== ttbk-8.2 non-specific serine/threonine protein kinase, Caenorhabditis elegans ==

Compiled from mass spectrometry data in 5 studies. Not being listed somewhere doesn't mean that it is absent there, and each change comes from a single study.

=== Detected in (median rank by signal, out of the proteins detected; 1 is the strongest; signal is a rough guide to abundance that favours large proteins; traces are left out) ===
- whole organism  rank 1500 of 5200 (2 studies, 1300 to 1800)
- whole animal  rank 1500 of 4700 (2 studies, 1300 to 1800)

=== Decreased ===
- insoluble protein aggregates from Caenorhabditis elegans; day 6 vs day 0, wild type: 2.4-fold (n=3)